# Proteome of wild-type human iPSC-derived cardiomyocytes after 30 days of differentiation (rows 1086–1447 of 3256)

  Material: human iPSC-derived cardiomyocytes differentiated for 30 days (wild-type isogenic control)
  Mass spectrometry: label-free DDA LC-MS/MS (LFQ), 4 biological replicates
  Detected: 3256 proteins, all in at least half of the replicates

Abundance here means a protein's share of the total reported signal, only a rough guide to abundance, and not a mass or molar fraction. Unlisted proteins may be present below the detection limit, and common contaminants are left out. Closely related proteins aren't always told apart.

Gene name,Accession,Protein name,Abundance (ppm)
PRXL2A,Q9BRX8,Peroxiredoxin-like 2A,76
SNW1,Q13573,SNW domain-containing protein 1,76
ACBD3,Q9H3P7,Golgi resident protein GCP60,76
COX7C,P15954,"Cytochrome c oxidase subunit 7C, mitochondrial",76
ISOC1,Q96CN7,Isochorismatase domain-containing protein 1,76
PTGIS,Q16647,Prostacyclin synthase,76
PABPC4,Q13310,Polyadenylate-binding protein 4,76
RAB5A,P20339,Ras-related protein Rab-5A,76
TST,Q16762,Thiosulfate sulfurtransferase,76
MRPS5,P82675,Small ribosomal subunit protein uS5m,76
MTHFD1L,Q6UB35,"Monofunctional C1-tetrahydrofolate synthase, mitochondrial",76
NDRG2,Q9UN36,Protein NDRG2,76
SUMO2/SUMO4,P61956,Small ubiquitin-related modifier 2,75
HMGB3,O15347,High mobility group protein B3,75
PSMB6,P28072,Proteasome subunit beta type-6,75
NDUFA7,O95182,NADH dehydrogenase [ubiquinone] 1 alpha subcomplex subunit 7,75
RBM20,Q5T481,RNA-binding protein 20,75
FAM98B,Q52LJ0,Protein FAM98B,75
CNDP2,Q96KP4,Cytosolic non-specific dipeptidase,75
NDUFB3,O43676,NADH dehydrogenase [ubiquinone] 1 beta subcomplex subunit 3,75
PPP2CA/PPP2CB,P67775,Serine/threonine-protein phosphatase 2A catalytic subunit alpha isoform,75
PSIP1,O75475,PC4 and SFRS1-interacting protein,75
GYG1,P46976,Glycogenin-1,75
COX6B1,P14854,Cytochrome c oxidase subunit 6B1,74
RAB21,Q9UL25,Ras-related protein Rab-21,74
FLII,Q13045,Protein flightless-1 homolog,74
NUP210,Q8TEM1,Nuclear pore membrane glycoprotein 210,74
ISG15,P05161,Ubiquitin-like protein ISG15,74
EIF3M,Q7L2H7,Eukaryotic translation initiation factor 3 subunit M,74
EIF5B,O60841,Eukaryotic translation initiation factor 5B,74
LAMP2,P13473,Lysosome-associated membrane glycoprotein 2,74
CNP,P09543,"2',3'-cyclic-nucleotide 3'-phosphodiesterase",74
VASP,P50552,Vasodilator-stimulated phosphoprotein,73
EPHA2,P29317,Ephrin type-A receptor 2,73
CXADR,P78310,Coxsackievirus and adenovirus receptor,73
ISYNA1,Q9NPH2,Inositol-3-phosphate synthase 1,73
PDLIM3,Q53GG5,PDZ and LIM domain protein 3,73
FDPS,P14324,Farnesyl pyrophosphate synthase,73
HCCS,P53701,Holocytochrome c-type synthase,73
GAA,P10253,Lysosomal alpha-glucosidase,73
HINT2,Q9BX68,Adenosine 5'-monophosphoramidase HINT2,73
HMGN3,Q15651,High mobility group nucleosome-binding domain-containing protein 3,73
COPG1,Q9Y678,Coatomer subunit gamma-1,73
MRPL39,Q9NYK5,Large ribosomal subunit protein mL39,72
CACYBP,Q9HB71,Calcyclin-binding protein,72
HTATSF1,O43719,17S U2 SnRNP complex component HTATSF1,72
CLPP,Q16740,"ATP-dependent Clp protease proteolytic subunit, mitochondrial",72
AKAP8L,Q9ULX6,A-kinase anchor protein 8-like,71
BAG2,O95816,BAG family molecular chaperone regulator 2,71
PRPF31,Q8WWY3,U4/U6 small nuclear ribonucleoprotein Prp31,71
RDH11,Q8TC12,Retinol dehydrogenase 11,71
CD81,P60033,CD81 antigen,71
CPSF7,Q8N684,Cleavage and polyadenylation specificity factor subunit 7,71
KIDINS220,Q9ULH0,Kinase D-interacting substrate of 220 kDa,71
RPL36,Q9Y3U8,Large ribosomal subunit protein eL36,71
SYMPK,Q92797,Symplekin,71
RCC1,P18754,Regulator of chromosome condensation,71
HDGFL3,Q9Y3E1,Hepatoma-derived growth factor-related protein 3,71
SPCS3,P61009,Signal peptidase complex subunit 3,70
PRPF6,O94906,Pre-mRNA-processing factor 6,70
MRPL46,Q9H2W6,Large ribosomal subunit protein mL46,70
TMEM245,Q9H330,Transmembrane protein 245,70
ZNF326,Q5BKZ1,DBIRD complex subunit ZNF326,70
NDUFC2,O95298,NADH dehydrogenase [ubiquinone] 1 subunit C2,70
SCRIB,Q14160,Protein scribble homolog,70
SLTM,Q9NWH9,SAFB-like transcription modulator,70
TSFM,P43897,"Elongation factor Ts, mitochondrial",70
ABI1,Q8IZP0,Abl interactor 1,69
STOM,P27105,Stomatin,69
GOLGB1,Q14789,Golgin subfamily B member 1,69
SMARCC1,Q92922,SWI/SNF complex subunit SMARCC1,69
CAPNS1,P04632,Calpain small subunit 1,69
ARPC1A,Q92747,Actin-related protein 2/3 complex subunit 1A,69
ARL1,P40616,ADP-ribosylation factor-like protein 1,69
GSR,P00390,"Glutathione reductase, mitochondrial",69
MANF,P55145,Mesencephalic astrocyte-derived neurotrophic factor,68
NDUFS5,O43920,NADH dehydrogenase [ubiquinone] iron-sulfur protein 5,68
DNM2,P50570,Dynamin-2,68
HUWE1,Q7Z6Z7,E3 ubiquitin-protein ligase HUWE1,68
FUBP3,Q96I24,Far upstream element-binding protein 3,68
ELOB,Q15370,Elongin-B,68
STX7,O15400,Syntaxin-7,68
NAE1,Q13564,NEDD8-activating enzyme E1 regulatory subunit,68
TCOF1,Q13428,Treacle protein,68
RPS12,P25398,Small ribosomal subunit protein eS12,68
TFG,Q92734,Protein TFG,67
GNA11,P29992,Guanine nucleotide-binding protein subunit alpha-11,67
NDUFB6,O95139,NADH dehydrogenase [ubiquinone] 1 beta subcomplex subunit 6,67
BCKDHA,P12694,"2-oxoisovalerate dehydrogenase subunit alpha, mitochondrial",67
SYNJ2BP,P57105,Synaptojanin-2-binding protein,67
SYNGR2,O43760,Synaptogyrin-2,67
MTHFD1,P11586,"C-1-tetrahydrofolate synthase, cytoplasmic",67
UBTF,P17480,Nucleolar transcription factor 1,67
PAFAH1B1,P43034,Platelet-activating factor acetylhydrolase IB subunit beta,66
MYEF2,Q9P2K5,Myelin expression factor 2,66
BAK1,Q16611,Bcl-2 homologous antagonist/killer,66
HSPA2,P54652,Heat shock-related 70 kDa protein 2,66
TRIOBP,Q9H2D6,TRIO and F-actin-binding protein,66
HINT1,P49773,Adenosine 5'-monophosphoramidase HINT1,66
SNRPC,P09234,U1 small nuclear ribonucleoprotein C,66
TNS1,Q9HBL0,Tensin-1,66
DAAM1,Q9Y4D1,Disheveled-associated activator of morphogenesis 1,66
AKR1A1,P14550,Aldo-keto reductase family 1 member A1,66
GRSF1,Q12849,G-rich sequence factor 1,66
CAPN2,P17655,Calpain-2 catalytic subunit,66
RBPMS,Q93062,RNA-binding protein with multiple splicing,65
ARVCF,O00192,Splicing regulator ARVCF,65
FAHD2A,Q96GK7,"Oxaloacetate tautomerase FAHD2A, mitochondrial",65
CAP1,Q01518,Adenylyl cyclase-associated protein 1,65
MRPS7,Q9Y2R9,Small ribosomal subunit protein uS7m,65
OTUB1,Q96FW1,Ubiquitin thioesterase OTUB1,65
MMUT,P22033,"Methylmalonyl-CoA mutase, mitochondrial",65
FKBP8,Q14318,Peptidyl-prolyl cis-trans isomerase FKBP8,65
ATIC,P31939,Bifunctional purine biosynthesis protein ATIC,65
STBD1,O95210,Starch-binding domain-containing protein 1,65
CAV1,Q03135,Caveolin-1,65
TPT1,P13693,Translationally-controlled tumor protein,64
MRPS2,Q9Y399,Small ribosomal subunit protein uS2m,64
CTSA,P10619,Lysosomal protective protein,64
SEC11A,P67812,Signal peptidase complex catalytic subunit SEC11A,64
LGALS1,P09382,Galectin-1,64
ERP44,Q9BS26,Endoplasmic reticulum resident protein 44,64
ILVBL,A1L0T0,2-hydroxyacyl-CoA lyase 2,64
GRPEL1,Q9HAV7,"GrpE protein homolog 1, mitochondrial",64
MTUS2,Q5JR59,Microtubule-associated tumor suppressor candidate 2,64
EIF3H,O15372,Eukaryotic translation initiation factor 3 subunit H,64
TFAM,Q00059,"Transcription factor A, mitochondrial",64
SEC63,Q9UGP8,Translocation protein SEC63 homolog,64
LSS,P48449,Lanosterol synthase,64
GORASP2,Q9H8Y8,Golgi reassembly-stacking protein 2,64
XRN2,Q9H0D6,5'-3' exoribonuclease 2,63
PSME3,P61289,Proteasome activator complex subunit 3,63
MRPL37,Q9BZE1,Large ribosomal subunit protein mL37,63
NAMPT,P43490,Nicotinamide phosphoribosyltransferase,63
MYDGF,Q969H8,Myeloid-derived growth factor,63
FILIP1,Q7Z7B0,Filamin-A-interacting protein 1,63
LAMP1,P11279,Lysosome-associated membrane glycoprotein 1,63
ABCF1,Q8NE71,ATP-binding cassette sub-family F member 1,63
ECE1,P42892,Endothelin-converting enzyme 1,63
CTSC,P53634,Dipeptidyl peptidase 1,63
ACAD9,Q9H845,"Complex I assembly factor ACAD9, mitochondrial",63
FARP1,Q9Y4F1,"FERM, ARHGEF and pleckstrin domain-containing protein 1",63
TSN,Q15631,Translin,63
RRS1,Q15050,Ribosome biogenesis regulatory protein homolog,63
MT-ND5,P03915,NADH-ubiquinone oxidoreductase chain 5,63
ABHD10,Q9NUJ1,"Palmitoyl-protein thioesterase ABHD10, mitochondrial",63
AHCTF1,Q8WYP5,Protein ELYS,62
SEPTIN6,Q14141,Septin-6,62
EMILIN2,Q9BXX0,EMILIN-2,62
ISOC2,Q96AB3,Isochorismatase domain-containing protein 2,62
MYL6,P60660,Myosin light polypeptide 6,62
NRP1,O14786,Neuropilin-1,62
ANP32B,Q92688,Acidic leucine-rich nuclear phosphoprotein 32 family member B,62
GHITM,Q9H3K2,Growth hormone-inducible transmembrane protein,62
SMC1A,Q14683,Structural maintenance of chromosomes protein 1A,62
ACLY,P53396,ATP-citrate synthase,62
PLRG1,O43660,Pleiotropic regulator 1,61
POLDIP3,Q9BY77,Polymerase delta-interacting protein 3,61
WARS1,P23381,"Tryptophan--tRNA ligase, cytoplasmic",61
MRPS28,Q9Y2Q9,Small ribosomal subunit protein bS1m,61
SACM1L,Q9NTJ5,Phosphatidylinositol-3-phosphatase SAC1,61
ACOT13,Q9NPJ3,Acyl-coenzyme A thioesterase 13,61
CD63,P08962,CD63 antigen,61
TIAL1,Q01085,Nucleolysin TIAR,61
MIF,P14174,Macrophage migration inhibitory factor,61
KANK2,Q63ZY3,KN motif and ankyrin repeat domain-containing protein 2,61
MRPS34,P82930,Small ribosomal subunit protein mS34,61
SMS,P52788,Spermine synthase,61
RALA,P11233,Ras-related protein Ral-A,61
PLXNB2,O15031,Plexin-B2,61
SURF4,O15260,Surfeit locus protein 4,60
PRPF40A,O75400,Pre-mRNA-processing factor 40 homolog A,60
GMPS,P49915,GMP synthase [glutamine-hydrolyzing],60
ARCN1,P48444,Coatomer subunit delta,60
UPF1,Q92900,Regulator of nonsense transcripts 1,60
GGH,Q92820,Gamma-glutamyl hydrolase,60
BTF3,P20290,Transcription factor BTF3,60
MRPL1,Q9BYD6,Large ribosomal subunit protein uL1m,59
RAB5C,P51148,Ras-related protein Rab-5C,59
EDC4,Q6P2E9,Enhancer of mRNA-decapping protein 4,59
RNMT,O43148,mRNA cap guanine-N(7) methyltransferase,59
TPP2,P29144,Tripeptidyl-peptidase 2,59
NUDC,Q9Y266,Nuclear migration protein nudC,59
CTNNA2,P26232,Catenin alpha-2,59
MFN2,O95140,Mitofusin-2,59
SART1,O43290,U4/U6.U5 tri-snRNP-associated protein 1,59
EPS15L1,Q9UBC2,Epidermal growth factor receptor substrate 15-like 1,59
PNPT1,Q8TCS8,"Polyribonucleotide nucleotidyltransferase 1, mitochondrial",59
MRPL45,Q9BRJ2,Large ribosomal subunit protein mL45,59
S100A13,Q99584,Protein S100-A13,59
SRSF11,Q05519,Serine/arginine-rich splicing factor 11,59
FARSA,Q9Y285,Phenylalanine--tRNA ligase alpha subunit,59
NSFL1C,Q9UNZ2,NSFL1 cofactor p47,59
APOO,Q9BUR5,MICOS complex subunit MIC26,58
CEND1,Q8N111,Cell cycle exit and neuronal differentiation protein 1,58
STAT3,P40763,Signal transducer and activator of transcription 3,58
CPVL,Q9H3G5,Probable serine carboxypeptidase CPVL,58
UBE2V1/UBE2V2,Q13404,Ubiquitin-conjugating enzyme E2 variant 1,58
KRAS,P01116,GTPase KRas,58
GLG1,Q92896,Golgi apparatus protein 1,58
CAPN1,P07384,Calpain-1 catalytic subunit,58
TXNRD2,Q9NNW7,"Thioredoxin reductase 2, mitochondrial",58
ATP6V0D1,P61421,V-type proton ATPase subunit d 1,58
EIF6,P56537,Eukaryotic translation initiation factor 6,58
COLGALT1,Q8NBJ5,Procollagen galactosyltransferase 1,58
PPA1,Q15181,Inorganic pyrophosphatase,58
CSTF3,Q12996,Cleavage stimulation factor subunit 3,58
COPS4,Q9BT78,COP9 signalosome complex subunit 4,58
RNH1,P13489,Ribonuclease inhibitor,58
UBE2L3/UBE2L5,P68036,Ubiquitin-conjugating enzyme E2 L3,57
SF3B4,Q15427,Splicing factor 3B subunit 4,57
RPS21,P63220,Small ribosomal subunit protein eS21,57
NDUFB1,O75438,NADH dehydrogenase [ubiquinone] 1 beta subcomplex subunit 1,57
NDUFS8,O00217,"NADH dehydrogenase [ubiquinone] iron-sulfur protein 8, mitochondrial",57
NCBP1,Q09161,Nuclear cap-binding protein subunit 1,57
BZW2,Q9Y6E2,eIF5-mimic protein 1,57
FARSB,Q9NSD9,Phenylalanine--tRNA ligase beta subunit,57
FEN1,P39748,Flap endonuclease 1,57
NCLN,Q969V3,BOS complex subunit NCLN,56
ETFDH,Q16134,"Electron transfer flavoprotein-ubiquinone oxidoreductase, mitochondrial",56
MRPL15,Q9P015,Large ribosomal subunit protein uL15m,56
ALDH9A1,P49189,4-trimethylaminobutyraldehyde dehydrogenase,56
POLR2B,P30876,DNA-directed RNA polymerase II subunit RPB2,56
HTRA1,Q92743,Serine protease HTRA1,56
EIF4B,P23588,Eukaryotic translation initiation factor 4B,56
RPRD1B,Q9NQG5,Regulation of nuclear pre-mRNA domain-containing protein 1B,56
NIFK,Q9BYG3,MKI67 FHA domain-interacting nucleolar phosphoprotein,56
LGALS3,P17931,Galectin-3,55
PRPF4,O43172,U4/U6 small nuclear ribonucleoprotein Prp4,55
BTF3L4,Q96K17,Transcription factor BTF3 homolog 4,55
ANXA11,P50995,Annexin A11,55
HLA-C,P10321,"HLA class I histocompatibility antigen, C alpha chain",55
SLC1A5,Q15758,Neutral amino acid transporter B(0),55
ACOX3,O15254,Peroxisomal acyl-coenzyme A oxidase 3,55
ATP6V1B2,P21281,"V-type proton ATPase subunit B, brain isoform",55
SMPX,Q9UHP9,Small muscular protein,54
SUPT5H,O00267,Transcription elongation factor SPT5,54
BCAS2,O75934,Pre-mRNA-splicing factor SPF27,54
PDCD11,Q14690,Protein RRP5 homolog,54
LACTB,P83111,"Serine beta-lactamase-like protein LACTB, mitochondrial",54
PRCP,P42785,Lysosomal Pro-X carboxypeptidase,54
PALM,O75781,Paralemmin-1,54
SAP18,O00422,Histone deacetylase complex subunit SAP18,54
ELOC,Q15369,Elongin-C,54
SUOX,P51687,"Sulfite oxidase, mitochondrial",54
SARS2,Q9NP81,"Serine--tRNA ligase, mitochondrial",54
MRPL49,Q13405,Large ribosomal subunit protein mL49,54
SMAP,O00193,Small acidic protein,54
MTREX,P42285,Exosome RNA helicase MTR4,54
LAMA2,P24043,Laminin subunit alpha-2,54
WDR12,Q9GZL7,Ribosome biogenesis protein WDR12,53
AIMP2,Q13155,Aminoacyl tRNA synthase complex-interacting multifunctional protein 2,53
SUN1,O94901,SUN domain-containing protein 1,53
AK1,P00568,Adenylate kinase isoenzyme 1,53
CSDE1,O75534,Cold shock domain-containing protein E1,53
MTA2,O94776,Metastasis-associated protein MTA2,53
FECH,P22830,"Ferrochelatase, mitochondrial",53
ALDH18A1,P54886,Delta-1-pyrroline-5-carboxylate synthase,53
UBA2,Q9UBT2,SUMO-activating enzyme subunit 2,53
SEC61B,P60468,Protein transport protein Sec61 subunit beta,53
DSTN,P60981,Destrin,52
EPM2AIP1,Q7L775,EPM2A-interacting protein 1,52
POLDIP2,Q9Y2S7,Polymerase delta-interacting protein 2,52
DDRGK1,Q96HY6,DDRGK domain-containing protein 1,52
KPNA6/KPNA5,O60684,Importin subunit alpha-7,52
GCDH,Q92947,"Glutaryl-CoA dehydrogenase, mitochondrial",52
ADCY6,O43306,Adenylate cyclase type 6,52
HM13,Q8TCT9,Signal peptide peptidase,52
CDC37,Q16543,Hsp90 co-chaperone Cdc37,52
UFL1,O94874,E3 UFM1-protein ligase 1,52
PARVA,Q9NVD7,Alpha-parvin,51
COPE,O14579,Coatomer subunit epsilon,51
NUP98,P52948,Nuclear pore complex protein Nup98-Nup96,51
PTMS,P20962,Parathymosin,51
AP1B1,Q10567,AP-1 complex subunit beta-1,51
DDX23,Q9BUQ8,Probable ATP-dependent RNA helicase DDX23,51
EIF3G,O75821,Eukaryotic translation initiation factor 3 subunit G,51
PPT1,P50897,Palmitoyl-protein thioesterase 1,51
GATM,P50440,"Glycine amidinotransferase, mitochondrial",50
PSAT1,Q9Y617,Phosphoserine aminotransferase,50
POGZ,Q7Z3K3,Pogo transposable element with ZNF domain,50
TMEM109,Q9BVC6,Voltage-gated monoatomic cation channel TMEM109,50
SRP54,P61011,Signal recognition particle subunit SRP54,50
COPS6,Q7L5N1,COP9 signalosome complex subunit 6,50
ADSL,P30566,Adenylosuccinate lyase,50
RAB1B,Q9H0U4,Ras-related protein Rab-1B,50
NUCKS1,Q9H1E3,Nuclear ubiquitous casein and cyclin-dependent kinase substrate 1,50
CSTF2,P33240,Cleavage stimulation factor subunit 2,50
COPS5,Q92905,COP9 signalosome complex subunit 5,50
ACADSB,P45954,"Short/branched chain specific acyl-CoA dehydrogenase, mitochondrial",50
SLC35A4,L0R6Q1,SLC35A4 upstream open reading frame protein,50
HNRNPLL,Q8WVV9,Heterogeneous nuclear ribonucleoprotein L-like,50
AP2S1,P53680,AP-2 complex subunit sigma,50
SAR1A,Q9NR31,Small COPII coat GTPase SAR1A,50
CKAP5,Q14008,Cytoskeleton-associated protein 5,50
RBBP7,Q16576,Histone-binding protein RBBP7,50
CLPTM1,O96005,Putative lipid scramblase CLPTM1,50
SGPL1,O95470,Sphingosine-1-phosphate lyase 1,49
ERBB2,P04626,Receptor tyrosine-protein kinase erbB-2,49
UBR4,Q5T4S7,E3 ubiquitin-protein ligase UBR4,49
NAPA,P54920,Alpha-soluble NSF attachment protein,49
CHERP,Q8IWX8,Calcium homeostasis endoplasmic reticulum protein,49
RBM38/RBM24,Q9H0Z9,RNA-binding protein 38,49
IK,Q13123,Protein Red,48
GLRX3,O76003,Glutaredoxin-3,48
MRPL9,Q9BYD2,Large ribosomal subunit protein bL9m,48
LTA4H,P09960,Leukotriene A-4 hydrolase,48
RPL29,P47914,Large ribosomal subunit protein eL29,48
DLG1,Q12959,Disks large homolog 1,48
LARP7,Q4G0J3,La-related protein 7,48
TMEM43,Q9BTV4,Transmembrane protein 43,48
MGST1,P10620,Microsomal glutathione S-transferase 1,48
CTBP2,P56545,C-terminal-binding protein 2,48
AGPS,O00116,"Alkyldihydroxyacetonephosphate synthase, peroxisomal",48
TUBB3,Q13509,Tubulin beta-3 chain,48
NUP205,Q92621,Nuclear pore complex protein Nup205,48
TMEM33,P57088,Transmembrane protein 33,48
DMAC1,Q96GE9,Distal membrane-arm assembly complex protein 1,48
GET3,O43681,ATPase GET3,47
MFF,Q9GZY8,Mitochondrial fission factor,47
LGALS3BP,Q08380,Galectin-3-binding protein,47
SKP1,P63208,S-phase kinase-associated protein 1,47
SEPTIN8,Q92599,Septin-8,47
NDUFA6,P56556,NADH dehydrogenase [ubiquinone] 1 alpha subcomplex subunit 6,47
LNPK,Q9C0E8,Endoplasmic reticulum junction formation protein lunapark,47
ARPC3,O15145,Actin-related protein 2/3 complex subunit 3,47
PAFAH1B2,P68402,Platelet-activating factor acetylhydrolase IB subunit alpha2,47
CD151,P48509,CD151 antigen,47
DNAJB6,O75190,DnaJ homolog subfamily B member 6,47
PTK7,Q13308,Inactive tyrosine-protein kinase 7,47
SEPTIN10,Q9P0V9,Septin-10,47
STK39,Q9UEW8,STE20/SPS1-related proline-alanine-rich protein kinase,47
EPHB3,P54753,Ephrin type-B receptor 3,47
CTSZ,Q9UBR2,Cathepsin Z,46
CLPX,O76031,"ATP-dependent clpX-like chaperone, mitochondrial",46
LPCAT3,Q6P1A2,Lysophospholipid acyltransferase 5,46
NUP133,Q8WUM0,Nuclear pore complex protein Nup133,46
LAMTOR3,Q9UHA4,Ragulator complex protein LAMTOR3,46
PPM1G,O15355,Protein phosphatase 1G,46
SEC31A,O94979,Protein transport protein Sec31A,46
KPNA2,P52292,Importin subunit alpha-1,46
FKBP9,O95302,Peptidyl-prolyl cis-trans isomerase FKBP9,46
LEMD2,Q8NC56,LEM domain-containing protein 2,46
TACO1,Q9BSH4,Translational activator of cytochrome c oxidase 1,46
TBCA,O75347,Tubulin-specific chaperone A,46
COPS2,P61201,COP9 signalosome complex subunit 2,46
MRPL41,Q8IXM3,Large ribosomal subunit protein mL41,46
MECP2,P51608,Methyl-CpG-binding protein 2,46
KPNA3,O00505,Importin subunit alpha-4,45
MRPL11,Q9Y3B7,Large ribosomal subunit protein uL11m,45
NOLC1,Q14978,Nucleolar and coiled-body phosphoprotein 1,45
MRPL13,Q9BYD1,Large ribosomal subunit protein uL13m,45
ATXN2L,Q8WWM7,Ataxin-2-like protein,45
PGAM5,Q96HS1,"Serine/threonine-protein phosphatase PGAM5, mitochondrial",45
U2SURP,O15042,U2 snRNP-associated SURP motif-containing protein,45
NUP214,P35658,Nuclear pore complex protein Nup214,45
NDUFB5,O43674,"NADH dehydrogenase [ubiquinone] 1 beta subcomplex subunit 5, mitochondrial",45
LARS2,Q15031,"Leucine--tRNA ligase, mitochondrial",45
FXR2,P51116,RNA-binding protein FXR2,45
CSNK1A1,P48729,Casein kinase I isoform alpha,44
NCKAP1,Q9Y2A7,Nck-associated protein 1,44
TRA2A,Q13595,Transformer-2 protein homolog alpha,44